SDH7A Succinate dehydrogenase subunit 7A, mitochondrial, Arabidopsis thaliana [Q9C5E8]

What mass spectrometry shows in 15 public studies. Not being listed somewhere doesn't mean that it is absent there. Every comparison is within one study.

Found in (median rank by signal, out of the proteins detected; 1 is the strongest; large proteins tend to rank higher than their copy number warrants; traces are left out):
- root  rank 920 of 7100 (4 studies, 230 to 1900)
- cultured cells  rank 880 of 4700 (2 studies, 740 to 1000)
- seed  rank 2400 of 7800 (1 study)
- whole plant  rank 2500 of 4900 (3 studies, 2200 to 5300)
- seedling  rank 2600 of 4400 (2 studies, 2400 to 2800)

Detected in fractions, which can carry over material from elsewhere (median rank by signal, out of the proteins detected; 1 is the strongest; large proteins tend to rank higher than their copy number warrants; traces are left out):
- seed, polysomes  rank 1500 of 5300 (1 study)

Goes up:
- imbibed (48 h) vs after-ripened seeds, monosomal fraction, in seeds of Arabidopsis thaliana accession Col-0: quantified only in Col IM mono (n=3)
- lon1-1 mutant vs wild type Col-0, in 8-day-old dark-grown seedlings of Arabidopsis thaliana: 2.4× (n=3)
- nitrogen starvation vs control with nitrogen, in Arabidopsis thaliana Col-0 plants: 1.5× (n=4)
- nitrogen starvation vs control with nitrogen, in atg7 knockout, in Arabidopsis thaliana plants: 1.6× (n=4)

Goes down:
- Cvi-0 vs Col-0, imbibed seeds, polysomal fraction, in seeds of Arabidopsis thaliana accession Cvi-0 vs seeds of Arabidopsis thaliana accession Col-0: 3.4× (n=3)

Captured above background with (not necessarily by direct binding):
- MTF BirA mitochondrial pull-down vs wild-type control pull-down, in streptavidin pull-downs of mitochondria from Arabidopsis thaliana root cell cultures: 2× (n=3)
- TurboID-ROP6 pull-down vs TurboID-YFP alone, both mock-treated, in streptavidin pull-downs from 7-day-old Arabidopsis thaliana seedlings expressing TurboID-Venus-ROP6 vs streptavidin pull-downs from 7-day-old Arabidopsis thaliana seedlings expressing TurboID-YFP: 14× (n=3)